Title: Staphylococcus aureus Glutathione peroxidase (SAUSA300_1197)

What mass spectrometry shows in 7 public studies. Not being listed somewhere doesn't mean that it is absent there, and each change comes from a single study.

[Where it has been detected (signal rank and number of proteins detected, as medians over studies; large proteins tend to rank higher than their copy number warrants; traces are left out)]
cultured cells: #470 of 1400 (7 studies, 260 to 680)

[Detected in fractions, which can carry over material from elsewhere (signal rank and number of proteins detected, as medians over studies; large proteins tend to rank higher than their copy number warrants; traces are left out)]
cultured cells, culture medium: #390 of 1400 (1 study)

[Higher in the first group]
6 µM L15 (5 h) vs DMSO [Staphylococcus aureus USA300 Lac (JE2) cells]: 1.7x (n=4)
16 h vs 3 h of growth [cells of Staphylococcus aureus USA300 LAC grown in TSB]: 1.6x (n=4)
cefazolin (16 µg/mL) vs untreated [Staphylococcus aureus USA300 JE2 cultures in BHI broth]: 2.2x (n=3)

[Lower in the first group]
growth in milk vs growth on bovine serum [Staphylococcus aureus JE2 (MRSA) cultures grown on agar]: 1.7x (n=5)